**PE P-24:1_18:2**

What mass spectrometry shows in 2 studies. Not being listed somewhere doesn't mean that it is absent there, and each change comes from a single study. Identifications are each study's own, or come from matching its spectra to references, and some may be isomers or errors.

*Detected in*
• subcutaneous adipose tissue (Homo sapiens); 1 study
• visceral adipose tissue (Homo sapiens); 1 study
• small intestine (Mus musculus); 1 study

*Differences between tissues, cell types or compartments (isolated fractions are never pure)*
• visceral vs subcutaneous adipose tissue, lean [Homo sapiens]: 7.7× higher (n=3)